## Phosphosite changes in mouse E14TG2a embryonic stem cells after 72 hours of epiblast-like cell induction (1 to 193 of 1932)

Mouse E14TG2a embryonic stem cells were taken from naive pluripotency through 72 hours of epiblast-like cell induction. This yields cells resembling the primed, post-implantation epiblast. Phosphopeptides enriched from whole-cell lysates were compared with those from uninduced naive cells.

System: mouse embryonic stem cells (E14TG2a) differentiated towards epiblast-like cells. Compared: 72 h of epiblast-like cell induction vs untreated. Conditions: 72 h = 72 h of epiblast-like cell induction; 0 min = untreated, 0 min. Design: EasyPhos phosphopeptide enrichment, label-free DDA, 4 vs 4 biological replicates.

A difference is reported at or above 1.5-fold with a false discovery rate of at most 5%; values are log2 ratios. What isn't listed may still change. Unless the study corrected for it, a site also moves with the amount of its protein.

Of 12008 phosphorylation sites tested, 891 were higher and 1041 lower in “72 h” than in “0 min”.

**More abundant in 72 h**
Gene name,Site,Accession,Protein name,Log2 fold change,Same direction in
Dnmt3b,S39,O88509,DNA (cytosine-5)-methyltransferase 3B,+7.3,4/4
Dnmt3a,S251,O88508,DNA (cytosine-5)-methyltransferase 3A,+7.2,4/4
Dnmt3b,T53,O88509,DNA (cytosine-5)-methyltransferase 3B,+6.8,4/4
Dnmt3b,S116,O88509,DNA (cytosine-5)-methyltransferase 3B,+6.5,4/4
Gja1,S364 and/or S365,P23242,Gap junction alpha-1 protein,+6.3,4/4
Gja1,S372 and/or S373,P23242,Gap junction alpha-1 protein,+6.0,4/4
Sall2,S799,Q9QX96,Sal-like protein 2,+5.9,4/4
Gja1,S368,P23242,Gap junction alpha-1 protein,+5.7,4/4
Sall2,S803,Q9QX96,Sal-like protein 2,+5.6,4/4
Gja1,S369,P23242,Gap junction alpha-1 protein,+5.5,4/4
Dnmt3l,S64,Q9CWR8,DNA (cytosine-5)-methyltransferase 3-like,+5.1,4/4
Tjp3,S359,Q9QXY1,Tight junction protein ZO-3,+4.9,4/4
Zmynd8,S494,A2A484,"Zinc finger, MYND-type containing 8",+4.9,4/4
Dnmt3l,S61,Q9CWR8,DNA (cytosine-5)-methyltransferase 3-like,+4.9,4/4
Tjp3,S356,Q9QXY1,Tight junction protein ZO-3,+4.9,4/4
Sall2,S794,Q9QX96,Sal-like protein 2,+4.9,4/4
Dnmt3b,S114,O88509,DNA (cytosine-5)-methyltransferase 3B,+4.8,4/4
Map7d1,S548,A2AJI0,MAP7 domain-containing protein 1,+4.7,4/4
Tjp3,S111,Q9QXY1,Tight junction protein ZO-3,+4.7,4/4
Zmynd8,S658,A2A484,"Zinc finger, MYND-type containing 8",+4.7,4/4
Dek,S312,Q7TNV0,Protein DEK,+4.6,4/4
Foxk1,T422,P42128,Forkhead box protein K1,+4.6,4/4
Chd4,S1524,Q6PDQ2,Chromodomain-helicase-DNA-binding protein 4,+4.4,4/4
Shroom2,S201,A2ALU4,Protein Shroom2,+4.4,4/4
Zyx,S336,Q62523,Zyxin,+4.4,4/4
Sox3,S309,P53784,Transcription factor SOX-3,+4.3,4/4
Kars1,T589,Q99MN1,Lysine--tRNA ligase,+4.3,3/3
Ppp4r4,S777,Q8C0Y0,Serine/threonine-protein phosphatase 4 regulatory subunit 4,+4.3,3/3
Cgn,S131,P59242,Cingulin,+4.2,4/4
Ube4b,S101,Q9ES00,Ubiquitin conjugation factor E4 B,+4.2,4/4
Sub1,S19,P11031,Activated RNA polymerase II transcriptional coactivator p15,+4.2,4/4
Grb10,S96,Q60760,Growth factor receptor-bound protein 10,+4.2,4/4
Grb10,S104,Q60760,Growth factor receptor-bound protein 10,+4.2,4/4
Slc7a7,S19,Q9Z1K8,Y+L amino acid transporter 1,+4.2,4/4
Hypk,S30,Q9CR41,Huntingtin-interacting protein K,+4.1,4/4
Dek,S311,Q7TNV0,Protein DEK,+4.1,4/4
Ptpn13,S901,Q64512,Tyrosine-protein phosphatase non-receptor type 13,+4.1,4/4
Sub1,S17,P11031,Activated RNA polymerase II transcriptional coactivator p15,+4.1,4/4
Ranbp2,T2295,Q9ERU9,E3 SUMO-protein ligase RanBP2,+4.1,3/3
Map1b,S1781,P14873,Microtubule-associated protein 1B,+4.1,4/4
Sub1,S12,P11031,Activated RNA polymerase II transcriptional coactivator p15,+4.1,4/4
Gemin5,S1410,Q8BX17,Gem-associated protein 5,+4.0,4/4
Zmynd8,S490,A2A484,"Zinc finger, MYND-type containing 8",+4.0,4/4
Ptpn13,S904,Q64512,Tyrosine-protein phosphatase non-receptor type 13,+4.0,4/4
Utf1,S174,Q6J1H4,Undifferentiated embryonic cell transcription factor 1,+4.0,2/2
Stk39,S383,Q9Z1W9,STE20/SPS1-related proline-alanine-rich protein kinase,+4.0,4/4
Cgn,S134,P59242,Cingulin,+3.9,4/4
Pphln1,S222,Q8K2H1,Periphilin-1,+3.9,4/4

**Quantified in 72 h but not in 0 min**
Symbol,Residue,Accession,Name,Replicates detected
Kif1a,S1537,P33173,Kinesin-like protein KIF1A,4/4
Kif1a,S1533,P33173,Kinesin-like protein KIF1A,4/4
Emb,S312,P21995,Embigin,4/4
Dnmt3b,S169,O88509,DNA (cytosine-5)-methyltransferase 3B,4/4
Dnmt3b,S168,O88509,DNA (cytosine-5)-methyltransferase 3B,4/4
Dnmt3b,S167,O88509,DNA (cytosine-5)-methyltransferase 3B,4/4
Dnmt3b,S216,O88509,DNA (cytosine-5)-methyltransferase 3B,4/4
Dnmt3b,S171,O88509,DNA (cytosine-5)-methyltransferase 3B,4/4
Znf608,S626,Q56A10,Zinc finger protein 608,4/4
Bcl7c,S122,O08664,B-cell CLL/lymphoma 7 protein family member C,4/4
Zmynd8,S763,A2A484,"Zinc finger, MYND-type containing 8",4/4
Gja1,S328,P23242,Gap junction alpha-1 protein,4/4
Pacs1,S529,Q8K212,Phosphofurin acidic cluster sorting protein 1,4/4
Gja1,S325,P23242,Gap junction alpha-1 protein,4/4
Znf608,S963,Q56A10,Zinc finger protein 608,4/4
Znf608,T635,Q56A10,Zinc finger protein 608,4/4
Foxi3,S266,D3Z120,Forkhead box protein I3,4/4
Grb7,S86,Q03160,Growth factor receptor-bound protein 7,4/4
Zmynd8,S674,A2A484,"Zinc finger, MYND-type containing 8",4/4
Dnmt3b,S96,O88509,DNA (cytosine-5)-methyltransferase 3B,4/4
Grb7,S62,Q03160,Growth factor receptor-bound protein 7,4/4
Lsr,S325,Q99KG5,Lipolysis-stimulated lipoprotein receptor,4/4
Vcl,S346,Q64727,Vinculin,4/4
Sart3,S8,Q9JLI8,"Spliceosome associated factor 3, U4/U6 recycling protein",4/4
Arrb1,S412,Q8BWG8,Beta-arrestin-1,4/4
Epha1,S911,Q60750,Ephrin type-A receptor 1,4/4
Rgl3,S506,Q3UYI5,Ral guanine nucleotide dissociation stimulator-like 3,4/4
Rbbp8nl,S248,A2ABX0,RBBP8 N-terminal like,4/4
Gja1,S255,P23242,Gap junction alpha-1 protein,4/4
Lsr,S328,Q99KG5,Lipolysis-stimulated lipoprotein receptor,4/4
Epha1,S907,Q60750,Ephrin type-A receptor 1,4/4
Arhgef16,S6,Q3U5C8,Rho guanine nucleotide exchange factor 16,4/4
Gnl3,S375,Q8CI11,Guanine nucleotide-binding protein-like 3,4/4
Ptpn23,S1179,Q6PB44,Tyrosine-protein phosphatase non-receptor type 23,4/4
Grb7,T23,Q03160,Growth factor receptor-bound protein 7,4/4
Dnmt3b,S179,O88509,DNA (cytosine-5)-methyltransferase 3B,4/4
Lphn2,S1385,A0A0G2JG66,Latrophilin-2,4/4
Foxi3,S258,D3Z120,Forkhead box protein I3,4/4
Map1b,S1686,P14873,Microtubule-associated protein 1B,4/4
Zyx,S272,Q62523,Zyxin,4/4
Dnmt3b,T187,O88509,DNA (cytosine-5)-methyltransferase 3B,4/4
Lsr,S308,Q99KG5,Lipolysis-stimulated lipoprotein receptor,4/4
Znf608,S781,Q56A10,Zinc finger protein 608,4/4
Zmynd8,S479,A2A484,"Zinc finger, MYND-type containing 8",4/4
Znf423,S616,Q80TS5,Zinc finger protein 423,4/4
Emb,S309,P21995,Embigin,4/4
Dnmt3b,S394,O88509,DNA (cytosine-5)-methyltransferase 3B,4/4
Sema6a,T757 and/or T761,O35464,Semaphorin-6A,4/4
Dnmt3b,S199,O88509,DNA (cytosine-5)-methyltransferase 3B,4/4

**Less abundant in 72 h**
Gene,Site,Protein id,Protein name,Log2 fold change,Same direction in
Smtnl2,S98,Q8CI12,Smoothelin-like protein 2,-6.4,4/4
Smtnl2,T96,Q8CI12,Smoothelin-like protein 2,-6.3,4/4
Tfeb,S113,Q9R210,Transcription factor EB,-5.2,3/3
Tfeb,S108,Q9R210,Transcription factor EB,-5.2,3/3
Smtnl2,S339,Q8CI12,Smoothelin-like protein 2,-5.0,4/4
Apc,S288,Q61315,Adenomatous polyposis coli protein,-5.0,2/2
Ankhd1,S105,E9PUR0,Ankyrin repeat and KH domain containing 1,-5.0,3/3
Gkap1,S25,Q9JMB0,G kinase-anchoring protein 1,-5.0,2/2
Cobl,S235,Q5NBX1,Protein cordon-bleu,-4.8,3/3
Hspb1,S86,P14602,Heat shock protein beta-1,-4.7,4/4
Ott,S388,Q62012,Ott protein,-4.7,3/3
Adrb3,S383,P25962,Beta-3 adrenergic receptor,-4.6,2/2
Gm10439,S372,A2AJU2,Predicted gene 10439,-4.6,3/3
Edc4,S491,Q3UJB9,Enhancer of mRNA-decapping protein 4,-4.5,2/2
Alpk3,T1184,Q924C5,Alpha-protein kinase 3,-4.4,2/2
Edc4,S486,Q3UJB9,Enhancer of mRNA-decapping protein 4,-4.4,4/4
Chd2,S1373,E9PZM4,Chromodomain-helicase-DNA-binding protein 2,-4.3,2/2
Chd2,S1369,E9PZM4,Chromodomain-helicase-DNA-binding protein 2,-4.3,2/2
Epb4.1l1,S546,A2AUK5,Band 4.1-like protein 1,-4.2,4/4
Sh3bp1,S589,P55194,SH3 domain-binding protein 1,-4.2,3/3
Tfeb,S121,Q9R210,Transcription factor EB,-4.2,2/2
Epb4.1l1,T550,A2AUK5,Band 4.1-like protein 1,-4.2,4/4
Phf3,S660,B2RQG2,PHD finger protein 3,-4.1,2/2
Ubr4,S1759,A2AN08,E3 ubiquitin-protein ligase UBR4,-4.1,3/3
Alpl,S110,P09242,"Alkaline phosphatase, tissue-nonspecific isozyme",-4.0,4/4
Hspb1,S15,P14602,Heat shock protein beta-1,-4.0,4/4
Pcif1,T150,P59114,mRNA (2'-O-methyladenosine-N(6)-)-methyltransferase,-4.0,2/2
Phf11,S326,A6H5X4,PHD finger protein 11,-3.9,2/2
Arid5b,S585,Q8BM75,AT-rich interactive domain-containing protein 5B,-3.9,2/2
Sos1,S1120,Q62245,Son of sevenless homolog 1,-3.9,4/4
Tex2,S802,Q6ZPJ0,Testis-expressed protein 2,-3.8,2/2
Znf296,S269,E9Q6W4,Zinc finger protein 296,-3.7,3/3
Ndrg1,S333,Q62433,Protein NDRG1,-3.7,3/3
Nhsl3,S842,A2A7S8,NHS-like protein 3,-3.6,4/4
Fcho2,S507,Q3UQN2,F-BAR domain only protein 2,-3.6,2/2
Ahnak,S116,E9Q616,AHNAK nucleoprotein,-3.6,2/2
Cobl,S1128,Q5NBX1,Protein cordon-bleu,-3.6,4/4
Alpk3,S1181,Q924C5,Alpha-protein kinase 3,-3.5,2/2
Nhsl3,S325,A2A7S8,NHS-like protein 3,-3.5,2/2
Rif1,S2181,Q6PR54,Telomere-associated protein RIF1,-3.5,3/3
Smtnl2,S237,Q8CI12,Smoothelin-like protein 2,-3.4,2/2
Nhsl3,S407,A2A7S8,NHS-like protein 3,-3.4,4/4
Sh3bp1,T534,P55194,SH3 domain-binding protein 1,-3.4,2/2
Septin1,S206,P42209,Septin-1,-3.4,3/3
Alpk3,S1628,Q924C5,Alpha-protein kinase 3,-3.4,2/2
Zbtb44,S191,Q8R0A2,Zinc finger and BTB domain-containing protein 44,-3.4,3/3
Sall3,S932,Q62255,Sal-like protein 3,-3.4,4/4
Dlg5,S861,E9Q9R9,Disks large homolog 5,-3.3,2/2

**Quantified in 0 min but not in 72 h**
Gene,Residue,Protein id,Protein name,Replicates detected
Zc3hav1,S344,D3Z5I1,Zinc finger CCCH-type antiviral protein 1,4/4
Zc3hav1,S269,D3Z5I1,Zinc finger CCCH-type antiviral protein 1,4/4
Zc3hav1,S257,D3Z5I1,Zinc finger CCCH-type antiviral protein 1,4/4
Slc52a3,S266,Q9D6X5,"Solute carrier family 52, riboflavin transporter, member 3",4/4
Chd2,S1365,E9PZM4,Chromodomain-helicase-DNA-binding protein 2,4/4
Rab11fip5,S480,Q8R361,Rab11 family-interacting protein 5,4/4
Ngfr,S314,Q9Z0W1,Tumor necrosis factor receptor superfamily member 16,4/4
Rab11fip5,S486,Q8R361,Rab11 family-interacting protein 5,4/4
Kif13b,S1390,E9Q4K7,Kinesin-like protein,4/4
Tfcp2l1,S37,Q3UNW5,Transcription factor CP2-like protein 1,4/4
Itpka,S20,Q8R071,Inositol-trisphosphate 3-kinase A,4/4
Rab11fip5,S530,Q8R361,Rab11 family-interacting protein 5,4/4
Gjc1,S326,P28229,Gap junction gamma-1 protein,4/4
Zc3hav1,S553,D3Z5I1,Zinc finger CCCH-type antiviral protein 1,4/4
Ezh2,S366,Q61188,Histone-lysine N-methyltransferase EZH2,4/4
Spp1,S290,P10923,Osteopontin,4/4
Chd8,T2206,Q09XV5,Chromodomain-helicase-DNA-binding protein 8,4/4
Spp1,S288,P10923,Osteopontin,4/4
Znf219,S688,Q6IQX8,Zinc finger protein 219,4/4
Klf2,S247,Q60843,Krueppel-like factor 2,4/4
Spp1,S62,P10923,Osteopontin,4/4
Zmym3,S192,Q9JLM4,Zinc finger MYM-type protein 3,4/4
Arhgef11,S659,E9Q0A3,Rho guanine nucleotide exchange factor 11,4/4
Erbin,S849,Q80TH2,Erbin,4/4
Apc,S1855,Q61315,Adenomatous polyposis coli protein,4/4
Epb4.1l1,S510,A2AUK5,Band 4.1-like protein 1,4/4
Spp1,S61,P10923,Osteopontin,4/4
Cobl,S515,Q5NBX1,Protein cordon-bleu,4/4
Tfap2c,S433,Q61312,Transcription factor AP-2 gamma,4/4
Tns1,T1343,E9Q0S6,Tensin-1,4/4
Frmd4b,S676,Q920B0,FERM domain-containing protein 4B,4/4
Apc,T1265 and/or S1270,Q61315,Adenomatous polyposis coli protein,4/4
Tns1,S1346,E9Q0S6,Tensin-1,4/4
Sash3,S320,Q8K352,SAM and SH3 domain-containing protein 3,4/4
Tet2,S464,Q4JK59,Methylcytosine dioxygenase TET2,4/4
Ngfr,S316,Q9Z0W1,Tumor necrosis factor receptor superfamily member 16,4/4
Epb41l1,S430,Q9Z2H5,Erythrocyte membrane protein band 4.1 like 1,4/4
Plekhg3,S550,Q4VAC9,Pleckstrin homology domain-containing family G member 3,4/4
Tet2,S466,Q4JK59,Methylcytosine dioxygenase TET2,4/4
Ngfr,S311,Q9Z0W1,Tumor necrosis factor receptor superfamily member 16,4/4
Ralgapb,S710,Q8BQZ4,Ral GTPase-activating protein subunit beta,4/4
Bcl2l14,S108,Q9CPT0,Apoptosis facilitator Bcl-2-like protein 14,4/4
Zc3hav1,T349,D3Z5I1,Zinc finger CCCH-type antiviral protein 1,4/4
Tfeb,S137 and/or S141,Q9R210,Transcription factor EB,4/4
Eya1,S313,P97767,Protein phosphatase EYA1,4/4
Rab11fip5,S296,Q8R361,Rab11 family-interacting protein 5,4/4
Gprc5a,S344,Q8BHL4,Retinoic acid-induced protein 3,4/4
Fcho2,S509,Q3UQN2,F-BAR domain only protein 2,4/4

Phosphosites on DNMT3A, DNMT3B and DNMT3L, connexin 43, SALL2, SOX3 and the tight-junction proteins ZO-3 and cingulin are strongly higher. These match the epithelial, primed epiblast-like state. Sites on naive-state proteins such as TFCP2L1 and TET2 were not detected after induction, and an alkaline phosphatase (Alpl) site falls, so many of these changes likely track protein abundance as well as phosphorylation.